# Itpka Inositol-trisphosphate 3-kinase A, Mus musculus

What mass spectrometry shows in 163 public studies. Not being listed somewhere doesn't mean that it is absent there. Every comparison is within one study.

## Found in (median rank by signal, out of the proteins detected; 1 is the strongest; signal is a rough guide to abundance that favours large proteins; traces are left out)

  prefrontal cortex | no. 780 of 5600 (4 studies, 470 to 990)
  hippocampus | no. 680 of 4100 (46 studies, middle half 510 to 840)
  dentate gyrus | no. 670 of 3800 (2 studies, 460 to 890)
  medial prefrontal cortex | no. 540 of 2400 (1 study)
  quadriceps muscle | no. 740 of 4000 (1 study)
  frontal cortex | no. 880 of 5400 (2 studies, 300 to 1400)
  cerebral cortex | no. 880 of 4500 (15 studies, middle half 800 to 1000)
  corpus callosum | no. 940 of 5100 (2 studies, 500 to 1400)
  striatum | no. 1000 of 4900 (10 studies, middle half 830 to 1300)
  brain | no. 1100 of 4700 (44 studies, middle half 810 to 1300)
  nucleus accumbens | no. 790 of 1900 (3 studies, 470 to 910)
  forebrain | no. 820 of 1800 (1 study)
  cortex | no. 1100 of 3400 (4 studies, 980 to 3300)
  Purkinje cells | no. 1100 of 2600 (1 study)
  cerebellum | no. 1500 of 4500 (10 studies, middle half 1100 to 1800)
  sciatic nerve | no. 2100 of 7000 (3 studies, 1500 to 2200)
  motor cortex | no. 1200 of 2100 (1 study)
  midbrain | no. 1900 of 5100 (1 study)
  hippocampal CA pyramidal cell layer | no. 1700 of 3800 (1 study)
  hippocampal graft (Homo sapiens with Mus musculus) | no. 2500 of 7600 (1 study)
  dentate gyrus granule cell layer | no. 1900 of 3700 (1 study)
  hippocampal neurons | no. 2600 of 7300 (2 studies, 1700 to 3500)
  muscle | no. 2100 of 3500 (1 study)
  cultured hippocampal neurons | no. 2400 of 4400 (1 study)
  forebrain excitatory neurons | no. 2400 of 4700 (1 study)
  cortico-hippocampal neurons | no. 2400 of 3800 (1 study)
  kidney | no. 3500 of 8200 (2 studies, 2200 to 4800)
  liver | no. 3800 of 8100 (2 studies, 3400 to 4200)
  cortical neurons | no. 3300 of 5900 (2 studies, 1700 to 4800)
  thalamus | no. 4100 of 8800 (1 study)
  dorsal root ganglion | no. 4100 of 8800 (2 studies, 3600 to 4700)
  embryonic stem cells | no. 3900 of 7200 (3 studies, 2300 to 4000)
  hypothalamus | no. 4100 of 7100 (3 studies, 3900 to 4600)
  primary neurons | no. 4900 of 9200 (1 study)
  lung | no. 5100 of 9100 (3 studies, 3900 to 6500)
  testis | no. 5500 of 9500 (2 studies, 5000 to 6000)
  pluripotent stem cells | no. 4700 of 7000 (1 study)

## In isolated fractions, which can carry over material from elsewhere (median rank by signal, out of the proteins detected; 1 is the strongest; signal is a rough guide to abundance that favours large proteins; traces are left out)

  hippocampus, cytosol | no. 470 of 7800 (1 study)
  cerebral cortex, cytosol | no. 820 of 8200 (1 study)
  hippocampus, synaptosomes | no. 760 of 6400 (2 studies, 640 to 890)
  cerebral cortex, synaptoneurosomes | no. 900 of 8600 (1 study)
  hippocampus, FACS-sorted mossy fiber synaptosomes | no. 550 of 2400 (1 study)
  cerebral cortex, synaptosomes | no. 960 of 6400 (2 studies, 890 to 1000)
  frontal cortex, synaptosomes | no. 810 of 2800 (1 study)
  brain, synaptoneurosomes | no. 1000 of 4300 (1 study)
  striatum, synaptosomes | no. 1500 of 7800 (1 study)

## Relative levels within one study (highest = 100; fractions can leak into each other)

  brain 100, kidney 62, liver 25
  hippocampus 100, cerebral cortex 84, cerebellum 49
  brain 100, liver 22, kidney 18
  brain 100, stomach 6, large intestine 4, lung 4
  sciatic nerve 100, dorsal root ganglion 33, dorsal spinal cord 31
  hippocampus 100, frontal cortex 78, septum 53, cerebellum 49, down to tectum 8

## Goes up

  brain of C57BL/6J mice; 4 weeks vs 1 week of age: 7.4× (n=9)
  46C mouse embryonic stem cells; 2i + LIF medium vs serum + LIF medium: 2× (n=2)
  mouse CCE embryonic stem cells; wild-type LSD1 rescue vs Lsd1 knockout: 1.5× (n=4)

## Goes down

  mouse embryonic stem cells (E14TG2a) differentiated towards epiblast-like cells; 24 h of epiblast-like cell induction vs untreated: 2.4× (n=4)
  mouse embryonic stem cells (E14TG2a) differentiated towards epiblast-like cells; 48 h of epiblast-like cell induction vs untreated: 6.2× (n=4)
  mouse embryonic stem cells (E14TG2a) differentiated towards epiblast-like cells; 72 h of epiblast-like cell induction vs untreated: 4.3× (n=4)
  mouse CCE embryonic stem cells; Lsd1 knockout vs wild type: 1.4× (n=4)
  sciatic nerve of 4-week-old male mice; spared nerve injury vs sham surgery, 14 days after: 1.7× (n=6)
  striatum of mice; R6/2 vs non-carrier, both with astrocyte-targeted ZFP: quantified only in Astrocyte ZFP wild-type striatum (n=3)

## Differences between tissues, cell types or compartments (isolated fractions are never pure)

  Mus musculus; isolated brain endothelial cells vs full brain tissue: 260× lower (n=4)
  Mus musculus; cerebellum vs frontal cortex: 1.6× lower (n=8)
  Mus musculus; hippocampus vs cerebral cortex: 1.5× higher (n=16)
  Mus musculus; kidney vs brain: 1.6× lower (n=2)
  Mus musculus; kidney vs brain: 5.8× lower (n=2)
  Mus musculus; liver vs brain: 4× lower (n=2)
  Mus musculus; liver vs brain: 4.5× lower (n=2)

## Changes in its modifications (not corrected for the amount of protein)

  S185 phosphorylation (Q8R071): hippocampus of adult male C57BL/6N mice; pilocarpine-induced status epilepticus vs mock treatment, both 4 h after, diazepam given to both: 1.6× lower (n=4)
  S20 phosphorylation (Q8R071): cortex of 4-6 week-old mice; TrkC D240A;D242A knock-in vs wild type: 1.7× higher (n=4)
  S20 phosphorylation (Q8R071): mouse embryonic stem cells (E14TG2a) differentiated towards epiblast-like cells; 24 h of epiblast-like cell induction vs untreated: 3.4× lower (n=4)
  S20 phosphorylation (Q8R071): mouse embryonic stem cells (E14TG2a) differentiated towards epiblast-like cells; 72 h of epiblast-like cell induction vs untreated: quantified only in 0 min (n=4)
  S20 phosphorylation (Q8R071): hippocampus of 4-week-old mice; TrkC D240A;D242A knock-in vs wild type: 2.2× higher (n=4)
  S20 phosphorylation (Q8R071): quiescent primary lung fibroblasts from mice, grown to confluence in culture; 32 °C vs 37 °C, both in 350 mOsm/l medium: 1.4× lower (n=2)
  S349 phosphorylation (Q8R071): hippocampus of adult male C57BL/6N mice; pilocarpine-induced status epilepticus vs mock treatment, both 24 h after, diazepam given to both: 3× higher (n=4)